Homo sapiens DHX9 – ATP-dependent RNA helicase A (entries 1 to 264 of 1320)

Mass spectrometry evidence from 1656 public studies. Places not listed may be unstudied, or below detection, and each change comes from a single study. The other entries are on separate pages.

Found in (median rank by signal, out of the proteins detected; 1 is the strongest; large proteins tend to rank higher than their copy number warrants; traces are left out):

- D283 Med cells	rank 15 of 9600 (1 study)
- ventricular zone	rank 9 of 2600 (1 study)
- cortical plate	rank 13 of 2600 (1 study)
- Flp-In T-REx 293 cells	rank 24 of 8300 (1 study)
- iPSC-derived neural cells	rank 26 of 8300 (1 study)
- CHP-212 cells	rank 16 of 1900 (1 study)
- SK-N-BE(2) cells (Homo sapiens with Human alphaherpesvirus 3)	rank 28 of 5600 (1 study)
- prostate tumor orthograft (Homo sapiens with Mus musculus)	rank 21 of 3000 (1 study)
- KYSE-270 cells	rank 36 of 8300 (1 study)
- acute myeloid leukemia cells	rank 26 of 4300 (1 study)
- SF188 cells	rank 22 of 2800 (1 study)
- KBM-7 cells	rank 37 of 7500 (1 study)
- Hep3B2.1-7 cells	rank 35 of 6600 (1 study)
- VM-Cub-1 cells	rank 22 of 2400 (1 study)
- NCI-H660 cells	rank 44 of 9500 (1 study)
- iPS cells	rank 27 of 3400 (5 studies, 23 to 160)
- Ewing sarcoma xenograft tumors (Homo sapiens with Mus musculus)	rank 36 of 5600 (1 study)
- naive pluripotent stem cells	rank 33 of 4300 (1 study)
- cervical squamous cell carcinoma cells	rank 41 of 6300 (1 study)
- low-grade serous ovarian cancer cells	rank 30 of 3400 (1 study)
- A549 cells (Homo sapiens with Human adenovirus C serotype 5)	rank 39 of 5600 (1 study)
- JeKo-1 cells	rank 39 of 5500 (1 study)
- iPSC-derived neuronal cells	rank 47 of 7600 (1 study)
- cultured breast cell line	rank 45 of 6900 (1 study)
- BPH1 cells	rank 22 of 1600 (1 study)
- OMM2.3 cells	rank 32 of 3300 (1 study)
- LS180 cells	rank 60 of 11000 (1 study)
- iPSC-derived cardiac cells	rank 50 of 6800 (1 study)
- 1BR3-hTERT cells	rank 52 of 7400 (1 study)
- LNCaP-abl cells	rank 27 of 1900 (1 study)
- MEL202 R625G-DEG cells	rank 58 of 7900 (1 study)
- osteosarcoma cells	rank 55 of 7100 (1 study)
- SNU-C5 cells (Homo sapiens with Escherichia coli)	rank 63 of 9100 (1 study)
- SU.86.86 cells	rank 60 of 7900 (1 study)
- SNU-C5 cells	rank 62 of 8000 (1 study)
- A673 cells	rank 54 of 5900 (2 studies, 43 to 64)
- KG-1 cells	rank 54 of 6000 (1 study)
- 1411H cells	rank 32 of 2100 (1 study)
- RH36 cells	rank 46 of 4300 (1 study)
- giant cell tumor of bone cells	rank 60 of 7000 (1 study)
- MCF7 and T47D cells	rank 62 of 7400 (1 study)
- NALM-6 cells	rank 65 of 8100 (1 study)
- cultured cancer cells	rank 66 of 8300 (1 study)
- OV231 cells	rank 64 of 7200 (1 study)
- TT cells	rank 68 of 8100 (1 study)
- 293T cells	rank 56 of 5400 (2 studies, 44 to 69)
- HBLAK cells	rank 38 of 2400 (1 study)
- Patu-T cells	rank 41 of 2800 (1 study)
- urothelial tumoroids	rank 49 of 3800 (1 study)
- UT-7 cells	rank 61 of 5900 (1 study)
- THP-1 cells (Homo sapiens with Semliki Forest virus)	rank 56 of 4900 (1 study)
- GSC456 glioblastoma stem cells	rank 68 of 7000 (1 study)
- ML-2 cells	rank 62 of 5800 (1 study)
- N/TERT-1 keratinocytes	rank 68 of 6900 (1 study)
- SNU-423 cells	rank 67 of 6600 (1 study)
- 293T cells (Homo sapiens with Severe acute respiratory syndrome coronavirus 2)	rank 72 of 7600 (1 study)
- HEK293 Flp-In cells	rank 76 of 8400 (1 study)
- embryoid bodies	rank 71 of 7200 (1 study)
- MDA-MB-468 cells	rank 63 of 5600 (5 studies, 46 to 120)
- MDA-MB-435 cells	rank 38 of 2000 (1 study)
- LM2 cells	rank 73 of 7400 (1 study)
- RS4;11 cells	rank 65 of 5800 (1 study)
- SKM-1 cells	rank 66 of 6000 (1 study)
- SCC13 cells	rank 57 of 4400 (1 study)
- 1321N1 cells	rank 90 of 11000 (1 study)
- OCI-AML3 cells	rank 57 of 4300 (3 studies, 54 to 300)
- COR-L24 cells	rank 80 of 8500 (1 study)
- glioblastoma stem cells	rank 47 of 2900 (2 studies, 34 to 60)
- T-REx-293 cells	rank 73 of 7100 (2 studies, 49 to 97)
- urothelial tumor cells	rank 53 of 3700 (1 study)
- lymphoblastoid cells	rank 52 of 3600 (2 studies, 47 to 58)
- EOL-1 cells	rank 67 of 5900 (1 study)
- KG-1a cells	rank 68 of 6000 (1 study)
- medulloblastoma	rank 78 of 7700 (2 studies, 68 to 88)
- OCI-AML2 cells	rank 66 of 5200 (2 studies, 50 to 81)
- C-28/I2 cells	rank 56 of 3800 (1 study)
- SW1710 cells	rank 46 of 2500 (1 study)
- embryonic stem cells	rank 78 of 7100 (6 studies, 13 to 350)
- endothelial cells	rank 61 of 4300 (1 study)
- Burkitt lymphoma tumor	rank 65 of 4900 (1 study)
- perirhinal cortex	rank 66 of 4900 (1 study)
- THP-1 macrophages (Homo sapiens with Vaccinia virus)	rank 80 of 7200 (1 study)
- HEL92.1.7 cells	rank 72 of 5800 (1 study)
- gastric cancer cell lines	rank 83 of 7500 (1 study)
- TEX cells	rank 79 of 6800 (1 study)
- SIG-M5 cells	rank 74 of 5800 (1 study)
- MOLT-4 cells	rank 72 of 5600 (2 studies, 69 to 76)
- fibroblasts (Homo sapiens with Human betaherpesvirus 5)	rank 81 of 6900 (1 study)
- A549-ACE2 cells	rank 74 of 5700 (3 studies, 48 to 370)
- ovarian clear cell carcinoma cells	rank 77 of 6100 (1 study)
- ACH-3P cells	rank 51 of 2600 (1 study)
- OCI-AML5 cells	rank 77 of 5900 (1 study)
- A549-ACE2 cells (Homo sapiens with Severe acute respiratory syndrome coronavirus 2)	rank 76 of 5700 (3 studies, 51 to 360)
- naive T cells	rank 75 of 5400 (1 study)
- peripheral blood AML blasts	rank 76 of 5500 (1 study)
- peripheral blood leukemia cells	rank 77 of 5600 (3 studies, 73 to 80)
- A549 cells (Homo sapiens with Simian adenovirus Y25 with Severe acute respiratory syndrome coronavirus 2)	rank 82 of 6400 (1 study)
- KM12L4a cells	rank 77 of 5600 (1 study)
- MM6 cells	rank 79 of 5900 (1 study)
- MDA-MB-231-LM2 cells	rank 77 of 5600 (1 study)
- SeAx cells	rank 61 of 3500 (1 study)
- HPB-ALL cells	rank 59 of 3200 (1 study)
- WaGa cells (Homo sapiens with Merkel cell polyomavirus)	rank 67 of 4200 (1 study)
- CHME3 cells	rank 64 of 3800 (1 study)
- tumor pericytes	rank 78 of 5600 (1 study)
- Ewing sarcoma cells	rank 90 of 7300 (1 study)
- SK-MEL-28 cells	rank 88 of 7000 (2 studies, 83 to 93)
- medulloblastoma tumor	rank 96 of 8300 (1 study)
- CCRF-CEM cells	rank 64 of 3600 (1 study)
- HL-60 cells	rank 72 of 4600 (6 studies, 40 to 320)
- CD34+ hematopoietic stem/progenitor cells	rank 89 of 7000 (1 study)
- GP2d cells	rank 84 of 6200 (1 study)
- LS1034 cells	rank 97 of 7900 (1 study)
- WM239A cells	rank 94 of 7200 (1 study)
- NB1 cells	rank 100 of 8300 (2 studies, 72 to 140)
- H9 embryonic stem cells	rank 78 of 4600 (1 study)
- BxPC-3 cells	rank 67 of 3300 (3 studies, 67 to 130)
- iPSC-derived podocytes	rank 68 of 3400 (1 study)
- HSMM-C3 cells	rank 75 of 4100 (1 study)
- bone marrow stromal stem cells	rank 71 of 3700 (1 study)
- Huh7 cells (Homo sapiens with SARS coronavirus)	rank 94 of 6500 (1 study)
- P12-ICHIKAWA cells	rank 68 of 3300 (1 study)
- stem cell-derived cerebral organoids	rank 88 of 5600 (1 study)
- induced pluripotent stem cells	rank 98 of 7000 (20 studies, middle half 81 to 140)
- SET-2 cells	rank 92 of 5900 (1 study)
- A549 cells (Homo sapiens with Influenza A virus)	rank 100 of 7100 (4 studies, 88 to 380)
- SD-1 cells	rank 91 of 5700 (1 study)
- PNT1A cells	rank 88 of 5300 (1 study)
- 2102Ep cells	rank 69 of 3200 (1 study)
- Kasumi-1 cells	rank 82 of 4500 (3 studies, 79 to 260)
- ME-1 cells	rank 93 of 5800 (1 study)
- UM-UC-3 cells	rank 79 of 4100 (2 studies, 34 to 120)
- CHLA-266 cells	rank 65 of 2700 (1 study)
- LOUCY cells	rank 75 of 3600 (1 study)
- DKFZ-BT66 cells	rank 94 of 5700 (1 study)
- U937 cells	rank 92 of 5400 (6 studies, 55 to 430)
- cortical organoids	rank 88 of 4800 (5 studies, 65 to 150)
- SaOS-2 cells	rank 93 of 5400 (2 studies, 64 to 120)
- Flp-In 293 cells	rank 110 of 7700 (1 study)
- PSN1 cells	rank 120 of 8900 (1 study)
- TIG-3 cells	rank 100 of 6700 (1 study)
- liver sinusoidal endothelial cells	rank 110 of 6800 (1 study)
- SKOV3-IP1 cells	rank 100 of 6300 (1 study)
- PLB-985 cells	rank 100 of 5900 (1 study)
- HaCaT cells (Homo sapiens with Human alphaherpesvirus 1)	rank 99 of 5800 (1 study)
- A549-hACE2 cells (Homo sapiens with Severe acute respiratory syndrome coronavirus 2)	rank 110 of 6700 (1 study)
- HSB-2 cells	rank 76 of 3300 (1 study)
- thymus	rank 73 of 3100 (1 study)
- MOLT-16 cells	rank 77 of 3400 (1 study)
- RD cells (Homo sapiens with Enterovirus A71)	rank 68 of 2600 (1 study)
- JJN-3 cells	rank 120 of 8400 (1 study)
- NT2-D1 cells	rank 93 of 4800 (1 study)
- neural stem cell spheroids	rank 69 of 2600 (1 study)
- PEER cells	rank 78 of 3400 (1 study)
- A549-hACE2 cells	rank 110 of 6700 (1 study)
- peripheral blood leukocytes	rank 86 of 4100 (1 study)
- pancreatic cancer cells	rank 110 of 6300 (3 studies, 34 to 220)
- HFFF-TERT fibroblasts (Homo sapiens with Human betaherpesvirus 5)	rank 110 of 7000 (2 studies, 79 to 150)
- renal proximal tubular epithelial cells	rank 120 of 7500 (1 study)
- patient-derived glioblastoma cells	rank 87 of 4100 (1 study)
- HAP1 cells	rank 110 of 7000 (12 studies, middle half 74 to 190)
- RD cells	rank 120 of 7700 (2 studies, 40 to 200)
- Mono-Mac-6 cells	rank 110 of 6000 (1 study)
- CD34+ bone marrow cells	rank 89 of 4100 (1 study)
- proximal tubular epithelial cells	rank 110 of 6400 (1 study)
- PEO1 cells	rank 110 of 6300 (1 study)
- CD4+CCR6+ T cells	rank 99 of 5000 (1 study)
- LM3 cells	rank 100 of 5300 (1 study)
- renal proximal tubular epithelial cells (Homo sapiens with BK polyomavirus)	rank 120 of 7500 (1 study)
- A549 cells (Homo sapiens with Influenza B virus)	rank 100 of 5300 (1 study)
- SUIT-2.028 cells	rank 59 of 1700 (1 study)
- NCI-H1568 cells	rank 120 of 7200 (1 study)
- SW480 and SW620 cells	rank 86 of 3700 (1 study)
- hESC-derived organoids	rank 120 of 7200 (1 study)
- CD4+ T cells	rank 100 of 5200 (4 studies, 49 to 170)
- T2 cells	rank 99 of 4700 (1 study)
- HFF-1 cells (Homo sapiens with Human betaherpesvirus 5)	rank 100 of 5100 (1 study)
- HepAD38 cells	rank 96 of 4400 (1 study)
- HEK293T cells	rank 100 of 4900 (49 studies, middle half 67 to 160)
- MelJuSo cells	rank 100 of 5000 (2 studies, 57 to 150)
- U1 cells (Homo sapiens with Human immunodeficiency virus 1)	rank 120 of 6400 (1 study)
- pluripotent stem cell-derived neurons	rank 93 of 4100 (1 study)
- testis	rank 91 of 3900 (2 studies, 57 to 120)
- AML blasts	rank 110 of 5800 (2 studies, 96 to 130)
- internal thoracic artery endothelial cells	rank 81 of 3000 (1 study)
- SK-N-SH cells	rank 86 of 3300 (1 study)
- KARPAS-45 cells	rank 87 of 3400 (1 study)
- SH-SY5Y cells	rank 130 of 7100 (16 studies, middle half 62 to 160)
- NB4 cells	rank 110 of 4900 (2 studies, 95 to 120)
- RKO cells	rank 110 of 5200 (9 studies, middle half 95 to 170)
- PeTa cells	rank 92 of 3700 (1 study)
- pancreatic neuroendocrine neoplasm	rank 130 of 7000 (1 study)
- KMS-34 cells	rank 100 of 4700 (1 study)
- HFFF2 cells (Homo sapiens with Human betaherpesvirus 5)	rank 130 of 6800 (1 study)
- patient-derived tumoroids	rank 120 of 6600 (1 study)
- H292 cells	rank 63 of 1700 (1 study)
- DKFZ-BT40 cells	rank 120 of 5600 (1 study)
- memory T cells	rank 120 of 5500 (1 study)
- iPSC-derived astrocytes (Homo sapiens with JC polyomavirus)	rank 140 of 7600 (1 study)
- mesangial cells	rank 130 of 6800 (1 study)
- lentoid bodies	rank 150 of 8700 (1 study)
- SW620 cells	rank 110 of 5000 (6 studies, 55 to 280)
- lymphoma cell lines	rank 150 of 9100 (1 study)
- fibroblasts (Homo sapiens with human cytomegalovirus)	rank 130 of 6600 (1 study)
- Panc 10.05 cells	rank 120 of 5500 (1 study)
- MKL-1 cells (Homo sapiens with Merkel cell polyomavirus)	rank 100 of 3900 (1 study)
- differentiated neural progenitor cells	rank 120 of 5900 (1 study)
- OV81.2 cells	rank 140 of 7200 (1 study)
- HCCLM3 cells	rank 120 of 5800 (1 study)
- MCF7 cells	rank 100 of 4100 (38 studies, middle half 84 to 210)
- HFFF-TERT fibroblasts	rank 140 of 6900 (2 studies, 90 to 180)
- hTERT RPE-1 cells	rank 140 of 7100 (3 studies, 110 to 450)
- BT-549 cells	rank 130 of 5900 (4 studies, 93 to 400)
- frontal lobe	rank 90 of 3000 (1 study)
- U2OS cells	rank 120 of 4800 (20 studies, middle half 70 to 230)
- bladder cancer cell lines	rank 120 of 4900 (1 study)
- HEK293 cells	rank 120 of 5300 (54 studies, middle half 66 to 210)
- SW480 cells	rank 130 of 6500 (9 studies, middle half 110 to 190)
- chronic lymphocytic leukemia cells	rank 100 of 3800 (3 studies, 72 to 200)
- NCI-H838 cells	rank 94 of 3100 (1 study)
- HFFF-TERT fibroblasts (Homo sapiens with Vaccinia virus)	rank 140 of 6900 (2 studies, 91 to 190)
- SK-N-SH cells (Homo sapiens with Japanese encephalitis virus)	rank 95 of 3200 (1 study)
- pancreatic duct-like organoids	rank 120 of 5200 (2 studies)
- Expi293F cells	rank 99 of 3400 (1 study)
- HUVEC-CS cells	rank 130 of 5900 (1 study)
- Huh7 cells (Homo sapiens with MERS coronavirus)	rank 140 of 6900 (1 study)
- MV4-11 cells	rank 140 of 6300 (6 studies, 32 to 500)
- OCI-Ly1 cells	rank 150 of 7900 (1 study)
- enteroids	rank 140 of 6300 (1 study)
- craniopharyngioma	rank 100 of 3600 (1 study)
- LUHMES cells	rank 120 of 4700 (2 studies, 35 to 200)
- SUM159PT cells	rank 130 of 5600 (6 studies, 93 to 400)
- 451Lu cells	rank 110 of 4000 (1 study)
- Caco-2 cells (Homo sapiens with Severe acute respiratory syndrome coronavirus 2)	rank 120 of 5100 (4 studies, 110 to 130)
- HCT116 cells	rank 120 of 5100 (34 studies, middle half 95 to 190)
- cancer cell lines	rank 150 of 6900 (2 studies, 76 to 220)
- OECM-1 cells	rank 140 of 6700 (1 study)
- PL-21 cells	rank 130 of 5700 (1 study)
- UPMD2 cells	rank 100 of 3200 (1 study)
- RMG-1 cells	rank 90 of 2500 (1 study)
- myospheres	rank 89 of 2500 (1 study)
- A2780 cells	rank 140 of 6100 (4 studies, 77 to 610)
- Merkel cell carcinoma xenograft tumor (Homo sapiens with Mus musculus)	rank 190 of 11000 (1 study)
- RERF-LC-KJ cells	rank 100 of 3300 (1 study)
- urothelial cells	rank 160 of 7500 (1 study)
- pericytes	rank 150 of 6500 (1 study)
- ALL-SIL cells	rank 100 of 3300 (1 study)
- ERα-CALUX cells	rank 130 of 4700 (1 study)
- brain microvascular endothelial cells	rank 130 of 4900 (5 studies, 110 to 450)
- breast cell lines	rank 89 of 2300 (1 study)
- A549 cells (Homo sapiens with Severe acute respiratory syndrome coronavirus 2)	rank 120 of 4100 (4 studies, 78 to 420)
- HFFF-TERT fibroblasts (Homo sapiens with human cytomegalovirus)	rank 140 of 5800 (1 study)
- peripheral blood mononuclear cells	rank 140 of 5900 (5 studies, 13 to 820)
- HT-29 cells	rank 160 of 7100 (6 studies, 110 to 270)
- urothelial cells (Homo sapiens with BK polyomavirus)	rank 160 of 7500 (1 study)
- iPSC-derived cardioids	rank 130 of 4600 (1 study)
- RC-K8 cells	rank 170 of 7800 (1 study)
- A549 cells	rank 150 of 6200 (33 studies, middle half 100 to 330)
- Calu-3 cells (Homo sapiens with Severe acute respiratory syndrome coronavirus 2)	rank 160 of 7400 (4 studies, 97 to 310)
- SCaBER cells	rank 140 of 5400 (1 study)
- trophectoderm-like cells	rank 180 of 8600 (1 study)
- Huh7 cells (Homo sapiens with Severe acute respiratory syndrome coronavirus 2)	rank 150 of 5900 (2 studies, 79 to 220)
- C1R cells	rank 91 of 2200 (1 study)
- Huh7 cells	rank 160 of 6500 (14 studies, middle half 110 to 220)